## Anionic metabolites in human MDA-MB-231 triple-negative breast cancer cells treated with DMSO vehicle

MDA-MB-231 is a human triple-negative breast cancer cell line, one that lacks estrogen and progesterone receptors and HER2. These cells received only the DMSO vehicle for 72 hours, as the control arm of a study of the PDE7A inhibitor BRL-50481. Negatively charged metabolites were measured in methanol extracts by capillary electrophoresis coupled to time-of-flight mass spectrometry. This fraction covers glycolysis, the TCA cycle, nucleotides and cofactors.

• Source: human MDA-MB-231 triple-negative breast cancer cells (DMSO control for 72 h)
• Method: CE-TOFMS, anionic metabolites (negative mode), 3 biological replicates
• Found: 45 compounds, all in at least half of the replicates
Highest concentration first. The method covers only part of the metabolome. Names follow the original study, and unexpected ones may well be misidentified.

Lactic acid; ATP; Pyruvic acid; NAD+; Citric acid; Fructose 1,6-bisphosphate; Glycerol 3-phosphate; Malic acid; ADP; 3-Phosphoglyceric acid; Ribulose 5-phosphate; Dihydroxyacetone phosphate; AMP; GTP; Glyceraldehyde 3-phosphate; UTP; Glucose 6-phosphate.
GDP; UDP; 2-Oxoglutaric acid; Fumaric acid; CTP; Glucose 1-phosphate; Isocitric acid; cis-Aconitic acid; Phosphoenolpyruvic acid; Gluconic acid; Succinic acid; 6-Phosphogluconic acid; CDP; 2-Oxoisovaleric acid; 2-Phosphoglyceric acid; Ribose 5-phosphate; UMP.
NADP+; CMP; GMP; Fructose 6-phosphate; 3-Hydroxybutyric acid: found in 2 of 3; dTTP; dTDP; CoA; dATP; Acetyl-CoA; dCTP: found in 2 of 3.

Lactate outranks every other anion by a wide margin, consistent with the high glycolytic flux typical of cancer cells in culture. ATP exceeds ADP and AMP, and the glycolytic intermediates, such as fructose 1,6-bisphosphate and the triose phosphates, are readily detected.